Title: IDH3G – Isocitrate dehydrogenase [NAD] subunit gamma, mitochondrial in Bos taurus

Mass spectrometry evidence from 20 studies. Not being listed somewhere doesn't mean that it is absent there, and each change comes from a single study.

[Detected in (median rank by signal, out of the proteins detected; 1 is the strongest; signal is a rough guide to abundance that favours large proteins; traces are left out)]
* endometrial epithelial cells — no. 340 of 1700 (1 study)
* granulosa cells — no. 580 of 4100 (1 study)
* myoblasts — no. 630 of 4800 (1 study)
* sperm — no. 400 of 1700 (3 studies, 330 to 650)
* arcuate nucleus — no. 640 of 4300 (1 study)
* cerebral cortex — no. 450 of 1200 (1 study)
* longissimus thoracis muscle — no. 330 of 600 (1 study)
* anterior pituitary — no. 1000 of 3800 (1 study)
* oocytes — no. 530 of 840 (1 study)
* embryo — no. 840 of 1700 (1 study)
* skeletal muscle — no. 650 of 940 (1 study)
* 8-12 cell embryo — no. 880 of 1600 (1 study)
* blastocyst — no. 1200 of 2200 (2 studies)
* 4-6 cell embryo — no. 1100 of 1600 (1 study)
* kidney — no. 2200 of 5200 (1 study)
* cumulus cells — no. 1500 of 2100 (1 study)
* rumen epithelium — no. 1800 of 3000 (1 study)
* testis — no. 2600 of 4400 (1 study)

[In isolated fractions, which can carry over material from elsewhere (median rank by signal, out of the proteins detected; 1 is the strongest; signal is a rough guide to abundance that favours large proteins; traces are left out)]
* heart, mitochondria — no. 190 of 3500 (1 study)